## pcyt1aa, Phosphate cytidylyltransferase 1, choline, alpha a in Danio rerio [A0A8M9Q8R8]

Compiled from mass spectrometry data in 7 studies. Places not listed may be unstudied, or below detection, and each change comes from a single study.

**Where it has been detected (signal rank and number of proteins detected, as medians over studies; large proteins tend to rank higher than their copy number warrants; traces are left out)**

  ventricle  rank 1300 of 5000 (1 study)
  liver  rank 1500 of 5200 (1 study)
  eye  rank 1100 of 2700 (1 study)
  PAC2 cells  rank 1700 of 6400 (1 study)
  larva  rank 1900 of 6000 (1 study)
  atrium  rank 1900 of 5300 (1 study)
  sperm  rank 2800 of 4700 (1 study)
  larval trunk  rank 3300 of 5700 (1 study)